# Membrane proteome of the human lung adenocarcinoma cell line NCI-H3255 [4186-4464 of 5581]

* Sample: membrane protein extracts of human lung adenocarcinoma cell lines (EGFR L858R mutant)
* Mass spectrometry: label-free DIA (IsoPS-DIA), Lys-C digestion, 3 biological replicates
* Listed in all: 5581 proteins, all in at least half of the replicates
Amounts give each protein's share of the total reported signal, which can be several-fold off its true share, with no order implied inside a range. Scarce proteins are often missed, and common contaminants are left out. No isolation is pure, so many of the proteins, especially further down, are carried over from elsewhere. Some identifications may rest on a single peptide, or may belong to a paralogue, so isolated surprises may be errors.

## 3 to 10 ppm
gene name,accession,protein,usual location
ABCC2,Q92887,ATP-binding cassette sub-family C member 2,apical cell membrane
ABCF3,Q9NUQ8,ATP-binding cassette sub-family F member 3,
ABHD4,Q8TB40,(Lyso)-N-acylphosphatidylethanolamine lipase,
ACIN1,Q9UKV3,Apoptotic chromatin condensation inducer in the nucleus,nucleus and nucleoplasm
ADAM28,Q9UKQ2,Disintegrin and metalloproteinase domain-containing protein 28,cell membrane and secreted
AGAP1,Q9UPQ3,"Arf-GAP with GTPase, ANK repeat and PH domain-containing protein 1",cytoplasm
AGFG1,P52594,Arf-GAP domain and FG repeat-containing protein 1,nucleus and cytoplasmic vesicle
AGPAT4,Q9NRZ5,1-acyl-sn-glycerol-3-phosphate acyltransferase delta,endoplasmic reticulum
AKAP10,O43572,"A-kinase anchor protein 10, mitochondrial",mitochondrion and membrane
AKR7A2,O43488,Aflatoxin B1 aldehyde reductase member 2,mitochondrion and Golgi
ANAPC10,Q9UM13,Anaphase-promoting complex subunit 10,
ANAPC4,Q9UJX5,Anaphase-promoting complex subunit 4,nucleus
AP1AR,Q63HQ0,AP-1 complex-associated regulatory protein,Golgi and late endosome
AP4M1,O00189,AP-4 complex subunit mu-1,Golgi and early endosome
AP5M1,Q9H0R1,AP-5 complex subunit mu-1,cytoplasm and cytosol
APOBEC3C,Q9NRW3,DNA dC->dU-editing enzyme APOBEC-3C,nucleus and cytoplasm
ARFGEF3,Q5TH69,Brefeldin A-inhibited guanine nucleotide-exchange protein 3,cytoplasm and cytoplasmic vesicle
ARHGDIB,P52566,Rho GDP-dissociation inhibitor 2,cytoplasm and cytosol
ARHGEF1,Q92888,Rho guanine nucleotide exchange factor 1,cytoplasm and membrane
ARHGEF10,O15013,Rho guanine nucleotide exchange factor 10,
ARHGEF16,Q5VV41,Rho guanine nucleotide exchange factor 16,cytoplasm
ARHGEF17,Q96PE2,Rho guanine nucleotide exchange factor 17,
ARL4C,P56559,ADP-ribosylation factor-like protein 4C,cell projection and filopodium
ARSD,P51689,Arylsulfatase D,lysosome
ASCC1,Q8N9N2,Activating signal cointegrator 1 complex subunit 1,nucleus
ATP2B3,Q16720,Plasma membrane calcium-transporting ATPase 3,cell membrane and presynaptic cell membrane
ATPSCKMT,Q6P4H8,ATP synthase subunit C lysine N-methyltransferase,mitochondrion
ATXN2L,Q8WWM7,Ataxin-2-like protein,membrane and cytoplasm
AXL,P30530,Tyrosine-protein kinase receptor UFO,cell membrane
BLTP3B,A0JNW5,Bridge-like lipid transfer protein family member 3B,cytoplasm and cytosol
BLVRB,P30043,Flavin reductase (NADPH),cytoplasm
BTF3L4,Q96K17,Transcription factor BTF3 homolog 4,
BUD31,P41223,Protein BUD31 homolog,nucleus
CA9,Q16790,Carbonic anhydrase 9,nucleus and nucleolus
CAPN7,Q9Y6W3,Calpain-7,nucleus
CARHSP1,Q9Y2V2,Calcium-regulated heat-stable protein 1,cytoplasm and p-body
CASP8,Q14790,Caspase-8,cytoplasm and nucleus
CBLB,Q13191,E3 ubiquitin-protein ligase CBL-B,cytoplasm
CD74,P04233,HLA class II histocompatibility antigen gamma chain,cell membrane and endoplasmic reticulum
CEBPB,P17676,CCAAT/enhancer-binding protein beta,nucleus and cytoplasm
CHAF1B,Q13112,Chromatin assembly factor 1 subunit B,nucleus and cytoplasm
CHUK,O15111,Inhibitor of nuclear factor kappa-B kinase subunit alpha,cytoplasm and nucleus
CIAPIN1,Q6FI81,Anamorsin,cytoplasm and nucleus
CLN5,O75503,Bis(monoacylglycero)phosphate synthase CLN5,lysosome and membrane
CLPB,Q9H078,Mitochondrial disaggregase,mitochondrion
CLUH,O75153,Clustered mitochondria protein homolog,cytoplasm and cytoplasmic granule
CMTR1,Q8N1G2,Cap-specific mRNA (nucleoside-2'-O-)-methyltransferase 1,nucleus
CNDP2,Q96KP4,Cytosolic non-specific dipeptidase,cytoplasm
CNEP1R1,Q8N9A8,Nuclear envelope phosphatase-regulatory subunit 1,nucleus and cytoplasm
CNOT10,Q9H9A5,CCR4-NOT transcription complex subunit 10,cytoplasm and nucleus
COG7,P83436,Conserved oligomeric Golgi complex subunit 7,Golgi
COQ5,Q5HYK3,"2-methoxy-6-polyprenyl-1,4-benzoquinol methylase, mitochondrial",mitochondrion
CPSF1,Q10570,Cleavage and polyadenylation specificity factor subunit 1,nucleus and nucleoplasm
CSGALNACT2,Q8N6G5,Chondroitin sulfate N-acetylgalactosaminyltransferase 2,Golgi
CSRP1,P21291,Cysteine and glycine-rich protein 1,nucleus
CTSH,P09668,Pro-cathepsin H,lysosome
DBR1,Q9UK59,Lariat debranching enzyme,nucleus
DCK,P27707,Deoxycytidine kinase,nucleus
DCUN1D3,Q8IWE4,DCN1-like protein 3,cell membrane and cytoplasm
DCUN1D5,Q9BTE7,DCN1-like protein 5,nucleus and cytoplasm
DENND4C,Q5VZ89,DENN domain-containing protein 4C,cytoplasmic vesicle membrane and cell membrane
DEPDC1B,Q8WUY9,DEP domain-containing protein 1B,
DHRS4L2,Q6PKH6,Dehydrogenase/reductase SDR family member 4-like 2,secreted
DICER1,Q9UPY3,Endoribonuclease Dicer,cytoplasm and perinuclear region
DIDO1,Q9BTC0,Death-inducer obliterator 1,cytoplasm and nucleus
DNAJC18,Q9H819,DnaJ homolog subfamily C member 18,endoplasmic reticulum
DNAJC9,Q8WXX5,DnaJ homolog subfamily C member 9,nucleus and cytoplasm
DPY30,Q9C005,Protein dpy-30 homolog,nucleus and Golgi
DSEL,Q8IZU8,Dermatan-sulfate epimerase-like protein,membrane
DTD1,Q8TEA8,D-aminoacyl-tRNA deacylase 1,nucleus and cytoplasm
DTX3L,Q8TDB6,E3 ubiquitin-protein ligase DTX3L,cytoplasm and nucleus
DYNLT1,P63172,Dynein light chain Tctex-type 1,Golgi and cytoplasm
EFHD2,Q96C19,EF-hand domain-containing protein D2,membrane raft
EFL1,Q7Z2Z2,Elongation factor-like GTPase 1,
EIF2B2,P49770,Translation initiation factor eIF2B subunit beta,cytoplasm and cytosol
EIF4B,P23588,Eukaryotic translation initiation factor 4B,
EIF4G3,O43432,Eukaryotic translation initiation factor 4 gamma 3,
ELP1,O95163,Elongator complex protein 1,cytoplasm and nucleus
EPN3,Q9H201,Epsin-3,cytoplasm and perinuclear region
EXPH5,Q8NEV8,Exophilin-5,
EXTL2,Q9UBQ6,Exostosin-like 2,endoplasmic reticulum and secreted
FADS1,O60427,Acyl-CoA (8-3)-desaturase,endoplasmic reticulum and mitochondrion
FAM91A1,Q658Y4,Protein FAM91A1,Golgi and cytoplasmic vesicle
FANCD2,Q9BXW9,Fanconi anemia group D2 protein,nucleus
FAP,Q12884,Prolyl endopeptidase FAP,cell surface and cell membrane
FGFR2,P21802,Fibroblast growth factor receptor 2,cell membrane and Golgi
FKBP2,P26885,Peptidyl-prolyl cis-trans isomerase FKBP2,endoplasmic reticulum
FKBP5,Q13451,Peptidyl-prolyl cis-trans isomerase FKBP5,cytoplasm and nucleus
FLAD1,Q8NFF5,FAD synthase,mitochondrion and cytoplasm
FLCN,Q8NFG4,Folliculin,lysosome and cytoplasm
FNBP1,Q96RU3,Formin-binding protein 1,cytoplasm and cytoskeleton
FSTL1,Q12841,Follistatin-related protein 1,secreted
FTSJ3,Q8IY81,pre-rRNA 2'-O-ribose RNA methyltransferase FTSJ3,nucleus and nucleolus
GALE,Q14376,UDP-glucose 4-epimerase,
GCA,P28676,Grancalcin,cytoplasm and cytoplasmic granule membrane
GDAP2,Q9NXN4,Ganglioside-induced differentiation-associated protein 2,
GLUL,P15104,Glutamine synthetase,cytoplasm and cytosol
GNA14,O95837,Guanine nucleotide-binding protein subunit alpha-14,
GNL2,Q13823,Nucleolar GTP-binding protein 2,nucleus and nucleolus
GPRIN2,O60269,G protein-regulated inducer of neurite outgrowth 2,
GSTO1,P78417,Glutathione S-transferase omega-1,cytoplasm and cytosol
GUF1,Q8N442,"Translation factor GUF1, mitochondrial",mitochondrion
HDAC2,Q92769,Histone deacetylase 2,nucleus and cytoplasm
HDHD5,Q9BXW7,Haloacid dehalogenase-like hydrolase domain-containing 5,
HNRNPDL,O14979,Heterogeneous nuclear ribonucleoprotein D-like,nucleus and cytoplasm
HNRNPH2,P55795,Heterogeneous nuclear ribonucleoprotein H2,nucleus and nucleoplasm
HPCAL1,P37235,Hippocalcin-like protein 1,membrane
HRH1,P35367,Histamine H1 receptor,cell membrane
IFT122,Q9HBG6,Intraflagellar transport protein 122 homolog,cell projection and cilium
IMPDH1,P20839,Inosine-5'-monophosphate dehydrogenase 1,cytoplasm and nucleus
IMUP,Q9GZP8,Immortalization up-regulated protein,nucleus
INTS14,Q96SY0,Integrator complex subunit 14,nucleus
IPO8,O15397,Importin-8,cytoplasm and nucleus
IRF2BPL,Q9H1B7,Probable E3 ubiquitin-protein ligase IRF2BPL,nucleus
ISYNA1,Q9NPH2,Inositol-3-phosphate synthase 1,cytoplasm
ITGB2,P05107,Integrin beta-2,cell membrane and membrane raft
ITPRID2,P28290,Protein ITPRID2,cytoplasm
KCNQ5,Q9NR82,Potassium voltage-gated channel subfamily KQT member 5,cell membrane
KDELR2,P33947,ER lumen protein-retaining receptor 2,endoplasmic reticulum and Golgi
KIF4A,O95239,Chromosome-associated kinesin KIF4A,nucleus and cytoplasm
KLHL8,Q9P2G9,Kelch-like protein 8,
KNTC1,P50748,Kinetochore-associated protein 1,cytoplasm and nucleus
KPNA6,O60684,Importin subunit alpha-7,
LACTB,P83111,"Serine beta-lactamase-like protein LACTB, mitochondrial",mitochondrion
LACTB2,Q53H82,Endoribonuclease LACTB2,mitochondrion
LARGE2,Q8N3Y3,Xylosyl- and glucuronyltransferase LARGE2,Golgi
LIG1,P18858,DNA ligase 1,nucleus
LMO7,Q8WWI1,LIM domain only protein 7,
LRP10,Q7Z4F1,Low-density lipoprotein receptor-related protein 10,membrane and coated pit
LRP6,O75581,Low-density lipoprotein receptor-related protein 6,cell membrane and endoplasmic reticulum
LYAR,Q9NX58,Cell growth-regulating nucleolar protein,nucleus and nucleolus
MACROD1,Q9BQ69,ADP-ribose glycohydrolase MACROD1,nucleus
MANBAL,Q9NQG1,Protein MANBAL,membrane
MAP1B,P46821,Microtubule-associated protein 1B,cytoplasm and cytoskeleton
MAP1LC3A,Q9H492,Microtubule-associated protein 1 light chain 3 alpha,cytoplasmic vesicle and autophagosome membrane
MAP3K11,Q16584,Mitogen-activated protein kinase kinase kinase 11,cytoplasm and cytoskeleton
MAP4,P27816,Microtubule-associated protein 4,cytoplasm and cytoskeleton
MAPK9,P45984,Mitogen-activated protein kinase 9,cytoplasm and nucleus
MAPKAP1,Q9BPZ7,Target of rapamycin complex 2 subunit MAPKAP1,cell membrane and endoplasmic reticulum
MARF1,Q9Y4F3,Meiosis regulator and mRNA stability factor 1,peroxisome
MARK1,Q9P0L2,Serine/threonine-protein kinase MARK1,cell membrane and cytoplasm
MCOLN3,Q8TDD5,Mucolipin-3,cell membrane and early endosome membrane
MEPCE,Q7L2J0,7SK snRNA methylphosphate capping enzyme,nucleus
METTL1,Q9UBP6,tRNA (guanine-N(7)-)-methyltransferase,nucleus
MFSD14A,Q96MC6,Hippocampus abundant transcript 1 protein,membrane
MICAL2,O94851,[F-actin]-monooxygenase MICAL2,nucleus and cytoplasm
MICU2,Q8IYU8,"Calcium uptake protein 2, mitochondrial",mitochondrion
MKI67,P46013,Proliferation marker protein Ki-67,chromosome and nucleus
MPP7,Q5T2T1,MAGUK p55 subfamily member 7,membrane and lateral cell membrane
MRPL49,Q13405,Large ribosomal subunit protein mL49,mitochondrion
MSI2,Q96DH6,RNA-binding protein Musashi homolog 2,cytoplasm
MTMR12,Q9C0I1,Myotubularin-related protein 12,cytoplasm and sarcoplasmic reticulum
MTNAP1,Q9BSJ5,Mitochondrial nucleoid-associated protein 1,mitochondrion
MTX2,O75431,Metaxin-2,mitochondrion
MYCBP2,O75592,E3 ubiquitin-protein ligase MYCBP2,nucleus and cell projection
MYL6B,P14649,Myosin light chain 6B,
NAA25,Q14CX7,"N-alpha-acetyltransferase 25, NatB auxiliary subunit",cytoplasm
NAA35,Q5VZE5,"N-alpha-acetyltransferase 35, NatC auxiliary subunit",cytoplasm
NAA40,Q86UY6,N-alpha-acetyltransferase 40,cytoplasm and nucleus
NAE1,Q13564,NEDD8-activating enzyme E1 regulatory subunit,cell membrane
NDC80,O14777,Kinetochore protein NDC80 homolog,nucleus and chromosome
NELFCD,Q8IXH7,Negative elongation factor C/D,nucleus
NFKB1,P19838,Nuclear factor NF-kappa-B p105 subunit,cytoplasm and nucleus
NIP7,Q9Y221,60S ribosome subunit biogenesis protein NIP7 homolog,nucleus and nucleolus
NLGN4X/NLGN4Y,Q8N0W4,"Neuroligin-4, X-linked",cell membrane and postsynaptic density membrane
NLRX1,Q86UT6,NLR family member X1,mitochondrion
NOP10,Q9NPE3,H/ACA ribonucleoprotein complex subunit 3,nucleus and nucleolus
NOP16,Q9Y3C1,Nucleolar protein 16,nucleus and nucleolus
NRCAM,Q92823,Neuronal cell adhesion molecule,cell membrane and cell projection
NUB1,Q9Y5A7,NEDD8 ultimate buster 1,nucleus
NUP54,Q7Z3B4,Nucleoporin p54,nucleus and nuclear pore complex
NUP58,Q9BVL2,Nucleoporin p58/p45,nucleus and nuclear pore complex
NUP62,P37198,Nuclear pore glycoprotein p62,nucleus and nuclear pore complex
ORC3,Q9UBD5,Origin recognition complex subunit 3,nucleus and chromosome
OTUD7B,Q6GQQ9,OTU domain-containing protein 7B,cytoplasm and nucleus
PANK4,Q9NVE7,4'-phosphopantetheine phosphatase,cytoplasm
PC,P11498,"Pyruvate carboxylase, mitochondrial",mitochondrion
PCDHB13,Q9Y5F0,Protocadherin beta-13,cell membrane
PDE12,Q6L8Q7,"2',5'-phosphodiesterase 12",mitochondrion
PEX12,O00623,Peroxisome assembly protein 12,peroxisome
PEX19,P40855,Peroxisomal biogenesis factor 19,cytoplasm and peroxisome
PEX5,P50542,Peroxisomal targeting signal 1 receptor,cytoplasm and cytosol
PFAS,O15067,Phosphoribosylformylglycinamidine synthase,cytoplasm
PFDN2,Q9UHV9,Prefoldin subunit 2,nucleus and cytoplasm
PHACTR4,Q8IZ21,Phosphatase and actin regulator 4,cytoplasm and cell projection
PHIP,Q8WWQ0,PH-interacting protein,nucleus
PIK3R2,O00459,Phosphatidylinositol 3-kinase regulatory subunit beta,
PIP4K2A,P48426,Phosphatidylinositol 5-phosphate 4-kinase type-2 alpha,cell membrane and nucleus
PLEKHA7,Q6IQ23,Pleckstrin homology domain-containing family A member 7,cell junction and adherens junction
PLSCR3,Q9NRY6,Phospholipid scramblase 3,mitochondrion and nucleus
PMPCA,Q10713,Mitochondrial-processing peptidase subunit alpha,mitochondrion
PNO1,Q9NRX1,RNA-binding protein PNO1,nucleus and nucleolus
PNPLA2,Q96AD5,Patatin-like phospholipase domain-containing protein 2,lipid droplet and cell membrane
POLB,P06746,DNA polymerase beta,nucleus and cytoplasm
POLD2,P49005,DNA polymerase delta subunit 2,nucleus
POLDIP3,Q9BY77,Polymerase delta-interacting protein 3,nucleus and cytoplasm
PORCN,Q9H237,Protein-serine O-palmitoleoyltransferase porcupine,endoplasmic reticulum
PPFIBP1,Q86W92,Liprin-beta-1,cytoplasm and cell cortex
PPIG,Q13427,Peptidyl-prolyl cis-trans isomerase G,nucleus
PPIP5K2,O43314,Inositol hexakisphosphate and diphosphoinositol-pentakisphosphate kinase 2,cytoplasm and cytosol
PPP2R2A,P63151,Serine/threonine-protein phosphatase 2A 55 kDa regulatory subunit B alpha isoform,
PPP6R3,Q5H9R7,Serine/threonine-protein phosphatase 6 regulatory subunit 3,cytoplasm and nucleus
PROSER2,Q86WR7,Proline and serine-rich protein 2,
PRPF38B,Q5VTL8,Pre-mRNA-splicing factor 38B,nucleus
PSME4,Q14997,Proteasome activator complex subunit 4,cytoplasm and cytosol
PTPN9,P43378,Tyrosine-protein phosphatase non-receptor type 9,cytoplasm
RAB3A,P20336,Ras-related protein Rab-3A,cytoplasm and cytosol
RAB42,Q8N4Z0,Ras-related protein Rab-42,membrane
RBM17,Q96I25,Splicing factor 45,nucleus
RBM42,Q9BTD8,RNA-binding protein 42,nucleus and cytoplasm
RCE1,Q9Y256,CAAX prenyl protease 2,endoplasmic reticulum
RCL1,Q9Y2P8,RNA 3'-terminal phosphate cyclase-like protein,nucleus and nucleolus
RCOR1,Q9UKL0,REST corepressor 1,nucleus
RGS9,O75916,Regulator of G-protein signaling 9,membrane
RHOU,Q7L0Q8,Rho-related GTP-binding protein RhoU,cell membrane and Golgi
RING1/RNF2,Q06587,E3 ubiquitin-protein ligase RING1,nucleus
RRP8,O43159,Ribosomal RNA-processing protein 8,nucleus and nucleolus
RUFY1,Q96T51,RUN and FYVE domain-containing protein 1,early endosome membrane
SART1,O43290,U4/U6.U5 tri-snRNP-associated protein 1,nucleus
SENP3,Q9H4L4,Sentrin-specific protease 3,nucleus and nucleolus
SEPHS1,P49903,"Selenide, water dikinase 1",cell membrane and nucleus
SHMT1,P34896,"Serine hydroxymethyltransferase, cytosolic",cytoplasm
SHTN1,A0MZ66,Shootin-1,perikaryon and cell projection
SIN3B,O75182,Paired amphipathic helix protein Sin3b,nucleus
SLC25A30,Q5SVS4,Kidney mitochondrial carrier protein 1,mitochondrion
SLC25A46,Q96AG3,Mitochondrial outer membrane protein SLC25A46,mitochondrion
SLC27A1,Q6PCB7,Long-chain fatty acid transport protein 1,cell membrane and endomembrane system
SLC29A3,Q9BZD2,Equilibrative nucleoside transporter 3,lysosome and late endosome membrane
SLCO3A1,Q9UIG8,Solute carrier organic anion transporter family member 3A1,basolateral cell membrane and apical cell membrane
SMARCA1,P28370,SWI/SNF-related matrix-associated actin-dependent regulator of chromatin subfamily A member 1,nucleus and chromosome
SMG1,Q96Q15,Serine/threonine-protein kinase SMG1,nucleus and cytoplasm
SMURF2,Q9HAU4,E3 ubiquitin-protein ligase SMURF2,nucleus and cytoplasm
SNAP47,Q5SQN1,Synaptosomal-associated protein 47,endomembrane system and cytoplasm
SNRPB2,P08579,U2 small nuclear ribonucleoprotein B'',nucleus
SNU13,P55769,NHP2-like protein 1,nucleus and nucleolus
SPAG1,Q07617,Sperm-associated antigen 1,cytoplasm and dynein axonemal particle
SRFBP1,Q8NEF9,Serum response factor-binding protein 1,cytoplasm and perinuclear region
SRGAP2,O75044,SLIT-ROBO Rho GTPase-activating protein 2,cell membrane and cell projection
SRP19,P09132,Signal recognition particle 19 kDa protein,cytoplasm and nucleus
STXBP6,Q8NFX7,Syntaxin-binding protein 6,cytoplasm and membrane
SUMO1,P63165,Small ubiquitin-related modifier 1,nucleus and cytoplasm
SYK,P43405,Tyrosine-protein kinase SYK,cell membrane and cytoplasm
SYNGR1,O43759,Synaptogyrin-1,cytoplasmic vesicle and secretory vesicle
SYTL1,Q8IYJ3,Synaptotagmin-like protein 1,cell membrane
TAF15,Q92804,TATA-binding protein-associated factor 2N,nucleus and cytoplasm
TAF2,Q6P1X5,Transcription initiation factor TFIID subunit 2,nucleus
TAF6,P49848,Transcription initiation factor TFIID subunit 6,nucleus
TBC1D10B,Q4KMP7,TBC1 domain family member 10B,cytoplasm and cell membrane
TBC1D23,Q9NUY8,TBC1 domain family member 23,Golgi and cytoplasmic vesicle
TENM4,Q6N022,Teneurin-4,cell membrane and cell projection
TFB1M,Q8WVM0,"Dimethyladenosine transferase 1, mitochondrial",mitochondrion
THUMPD1,Q9NXG2,THUMP domain-containing protein 1,
TMEM185A,Q8NFB2,Transmembrane protein 185A,cell projection and dendrite
TMEM267,Q0VDI3,Transmembrane protein 267,membrane
TMSB4X,P62328,Thymosin beta-4,cytoplasm and cytoskeleton
TNFRSF10D,Q9UBN6,Tumor necrosis factor receptor superfamily member 10D,membrane
TOM1,O60784,Target of Myb1 membrane trafficking protein,cytoplasm and endosome membrane
TPX2,Q9ULW0,Targeting protein for Xklp2,nucleus and cytoplasm
TRUB2,O95900,"Pseudouridylate synthase TRUB2, mitochondrial",mitochondrion
TSR1,Q2NL82,Pre-rRNA-processing protein TSR1 homolog,nucleus and nucleolus
TTI2,Q6NXR4,TELO2-interacting protein 2,
UBE2Q1/UBE2Q2,Q7Z7E8,Ubiquitin-conjugating enzyme E2 Q1,nucleus and cell projection
URGCP,Q8TCY9,Up-regulator of cell proliferation,cytoplasm and nucleus
USP20,Q9Y2K6,Ubiquitin carboxyl-terminal hydrolase 20,cytoplasm and endoplasmic reticulum
UTP15,Q8TED0,U3 small nucleolar RNA-associated protein 15 homolog,nucleus and nucleolus
VAC14,Q08AM6,Protein VAC14 homolog,endosome membrane and microsome membrane
VAV2,P52735,Guanine nucleotide exchange factor VAV2,
WARS2,Q9UGM6,"Tryptophan--tRNA ligase, mitochondrial",mitochondrion
WASHC2A,Q641Q2,WASH complex subunit 2A,early endosome membrane and cell membrane
WDR33,Q9C0J8,pre-mRNA 3' end processing protein WDR33,nucleus
WDR75,Q8IWA0,WD repeat-containing protein 75,nucleus and nucleolus
WDR82,Q6UXN9,WD repeat-containing protein 82,nucleus and chromosome
WWP1,Q9H0M0,NEDD4-like E3 ubiquitin-protein ligase WWP1,cytoplasm and cell membrane
XAGE1A,Q9HD64,X antigen family member 1,
XPNPEP1,Q9NQW7,Xaa-Pro aminopeptidase 1,cytoplasm and cytosol
YTHDF1,Q9BYJ9,YTH domain-containing family protein 1,cytoplasm and p-body
ZDHHC14,Q8IZN3,Palmitoyltransferase ZDHHC14,endoplasmic reticulum and Golgi
ZMYM2,Q9UBW7,Zinc finger MYM-type protein 2,nucleus
ZMYND8,Q9ULU4,MYND-type zinc finger-containing chromatin reader ZMYND8,nucleus and chromosome